Rattus norvegicus Zc3h6 Zinc finger CCCH type containing 6

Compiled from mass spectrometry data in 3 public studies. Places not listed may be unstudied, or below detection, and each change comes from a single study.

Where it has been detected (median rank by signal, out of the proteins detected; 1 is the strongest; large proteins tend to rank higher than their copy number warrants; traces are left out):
  nucleus accumbens | rank 360 of 4600 (1 study)
  NR8383 cells | rank 2800 of 6000 (1 study)
  medial prefrontal cortex | rank 2700 of 4500 (1 study)
  INS-1E cells | rank 6800 of 10000 (1 study)

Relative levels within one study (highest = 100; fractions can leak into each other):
  fractions of INS-1E cells: nucleus 100, cytoplasm 23, whole 17, membranes 11

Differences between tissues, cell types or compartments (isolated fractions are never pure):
  nucleus vs total lysate [Rattus norvegicus INS-1E cells]: 5.5× higher (n=3)